**Tyrosine phosphorylation in untreated osimertinib-resistant AZR4 versus parental H1975 human lung adenocarcinoma cells**

AZR4 is an osimertinib-resistant derivative of H1975, an EGFR-mutant human lung adenocarcinoma cell line. Osimertinib irreversibly inhibits mutant EGFR, including the T790M form. The resistant cells were kept in the drug until three days before the experiment. Resistant and parental cells were then treated with DMSO vehicle for one hour, and anti-phosphotyrosine-enriched peptides were compared by SILAC.

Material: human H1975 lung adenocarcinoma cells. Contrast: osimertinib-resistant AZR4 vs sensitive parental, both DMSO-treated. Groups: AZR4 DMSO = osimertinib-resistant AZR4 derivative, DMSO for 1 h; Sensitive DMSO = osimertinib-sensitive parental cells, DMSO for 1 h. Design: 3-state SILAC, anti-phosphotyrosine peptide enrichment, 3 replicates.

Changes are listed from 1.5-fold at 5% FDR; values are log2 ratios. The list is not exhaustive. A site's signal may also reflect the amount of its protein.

Of 183 phosphorylation sites tested, 29 were higher and 35 lower in “AZR4 DMSO” than in “Sensitive DMSO”.

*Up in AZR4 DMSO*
CTNNA1 Y619 (Catenin alpha-1) [P35221]: +3.1, 2/2 agree; AXL Y702 (Tyrosine-protein kinase receptor UFO) [P30530]: +1.8, 2/2 agree; PDCD5 S119 (Programmed cell death protein 5) [O14737]: +1.4, 3/3 agree; CDKL5 Y171 (Cyclin-dependent kinase-like 5) [O76039]: +1.1, 3/3 agree; RPS10 Y12 (Small ribosomal subunit protein eS10) [P46783]: +1.1, 3/3 agree; AGFG1 Y327 (Arf-GAP domain and FG repeat-containing protein 1) [P52594]: +1.1, 3/3 agree; TGFB1I1 Y60 (Transforming growth factor beta-1-induced transcript 1 protein) [O43294]: +1.0, 3/3 agree; NEDD9 Y166 (Enhancer of filamentation 1) [Q14511]: +1.0, 2/2 agree; VCL Y692 (Vinculin) [P18206]: +1.0, 3/3 agree; ARHGAP42 Y792 (Rho GTPase-activating protein 42) [A6NI28]: +1.0, 3/3 agree; MYH9 Y1408 (Myosin-9) [P35579]: +0.9, 3/3 agree; MAPK9 Y185 (Mitogen-activated protein kinase 9) [P45984]: +0.9, 3/3 agree; VCL Y822 (Vinculin) [P18206]: +0.9, 3/3 agree; DENND2B Y501 (DENN domain-containing protein 2B) [P78524]: +0.9, 3/3 agree; CTNNA1 S641 (Catenin alpha-1) [P35221]: +0.8, 2/2 agree; ATP1A1 Y260 (Sodium/potassium-transporting ATPase subunit alpha-1) [P05023]: +0.8, 3/3 agree; PTK2 Y397 (Focal adhesion kinase 1) [Q05397]: +0.8, 2/2 agree; PARD3 Y1080 (Partitioning defective 3 homolog) [Q8TEW0]: +0.8, 3/3 agree; TNS3 S332 and/or Y354 (Tensin-3) [Q68CZ2]: +0.8, 3/3 agree; MAGI1 Y373 (Membrane-associated guanylate kinase, WW and PDZ domain-containing protein 1) [Q96QZ7]: +0.8, 2/2 agree; PIK3R1 Y467 (Phosphatidylinositol 3-kinase regulatory subunit alpha) [P27986]: +0.8, 3/3 agree; PTK2 Y577 (Focal adhesion kinase 1) [Q05397]: +0.8, 3/3 agree.
DYRK1B/DYRK1A Y273 (Dual specificity tyrosine-phosphorylation-regulated kinase 1B) [Q9Y463]: +0.7, 3/3 agree; BCLAF1 S397 (Bcl-2-associated transcription factor 1) [Q9NYF8]: +0.7, 3/3 agree; PTK2 Y576 (Focal adhesion kinase 1) [Q05397]: +0.7, 3/3 agree; RAB1B/RAB1A Y5 (Ras-related protein Rab-1B) [Q9H0U4]: +0.7, 3/3 agree; ACTN4/ACTN1 Y265 (Alpha-actinin-4) [O43707]: +0.7, 3/3 agree; TLN1 Y436 (Talin-1) [Q9Y490]: +0.6, 3/3 agree; NPM1 S125 (Nucleophosmin) [P06748]: +0.6, 3/3 agree.

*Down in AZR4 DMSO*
MAPK1 Y187 (Mitogen-activated protein kinase 1) [P28482]: -4.6, 2/2 agree; EGFR Y1197 (Epidermal growth factor receptor) [P00533]: -4.3, 2/2 agree; EPB41L2 Y623 (Band 4.1-like protein 2) [O43491]: -3.4, 3/3 agree; CTNND1 Y228 (Catenin delta-1) [O60716]: -2.3, 2/2 agree; PTPN11 Y62 (Tyrosine-protein phosphatase non-receptor type 11) [Q06124]: -1.8, 3/3 agree; ERBIN Y1104 (Erbin) [Q96RT1]: -1.8, 3/3 agree; SIRPA Y496 (Tyrosine-protein phosphatase non-receptor type substrate 1) [P78324]: -1.8, 2/2 agree; PAG1 Y417 (Phosphoprotein associated with glycosphingolipid-enriched microdomains 1) [Q9NWQ8]: -1.7, 3/3 agree; SHB Y246 (SH2 domain-containing adapter protein B) [Q15464]: -1.6, 3/3 agree; CTNND1 Y96 (Catenin delta-1) [O60716]: -1.4, 2/2 agree; BCAR1 Y387 (Breast cancer anti-estrogen resistance protein 1) [P56945]: -1.4, 2/2 agree; STAT3 Y705 (Signal transducer and activator of transcription 3) [P40763]: -1.3, 3/3 agree; CTNND1 Y904 (Catenin delta-1) [O60716]: -1.2, 3/3 agree; CTTN Y446 (Src substrate cortactin) [Q14247]: -1.2, 2/2 agree; SHB Y268 (SH2 domain-containing adapter protein B) [Q15464]: -1.2, 2/2 agree; CAV1 Y14 (Caveolin-1) [Q03135]: -1.2, 2/2 agree; PIK3R2 Y605 (Phosphatidylinositol 3-kinase regulatory subunit beta) [O00459]: -1.1, 2/2 agree; EPS8 Y525 (Epidermal growth factor receptor kinase substrate 8) [Q12929]: -1.1, 3/3 agree; PRAG1 Y413 (Inactive tyrosine-protein kinase PRAG1) [Q86YV5]: -1.0, 3/3 agree; KRT18 Y13 (Keratin, type I cytoskeletal 18) [P05783]: -1.0, 3/3 agree; S100A11 Y30 (Protein S100-A11) [P31949]: -1.0, 2/2 agree; CAVIN1 Y308 (Caveolae-associated protein 1) [Q6NZI2]: -1.0, 3/3 agree; TAGLN2/TAGLN3 Y192 (Transgelin-2) [P37802]: -1.0, 3/3 agree; BCAR3 Y266 (Breast cancer anti-estrogen resistance protein 3) [O75815]: -1.0, 2/2 agree; KRT7 Y40 (Keratin, type II cytoskeletal 7) [P08729]: -1.0, 3/3 agree; PKM Y148 (Pyruvate kinase PKM) [P14618]: -1.0, 3/3 agree.
KIRREL1 Y647 (Kin of IRRE-like protein 1) [Q96J84]: -0.9, 3/3 agree; MPZL1 Y263 (Myelin protein zero-like protein 1) [O95297]: -0.9, 3/3 agree; ANXA2/ANXA2P2 Y24 (Annexin A2) [P07355]: -0.9, 2/2 agree; ABI1 Y213 (Abl interactor 1) [Q8IZP0]: -0.9, 2/2 agree; AHNAK Y1469 (Neuroblast differentiation-associated protein AHNAK) [Q09666]: -0.8, 3/3 agree; TLN1 Y26 (Talin-1) [Q9Y490]: -0.8, 2/2 agree; CALM1 Y100 (Calmodulin) [P62158]: -0.8, 3/3 agree; TNS3 Y855 (Tensin-3) [Q68CZ2]: -0.8, 2/2 agree; PIK3R2 Y464 (Phosphatidylinositol 3-kinase regulatory subunit beta) [O00459]: -0.7, 3/3 agree.

AXL Y702 and several focal adhesion sites rise in the resistant cells, including FAK Y397/Y576/Y577, talin and vinculin. EGFR Y1197 and the ERK2 activation-loop tyrosine fall steeply, together with STAT3 Y705 and SHP2 Y62. This is consistent with signalling that has shifted away from EGFR.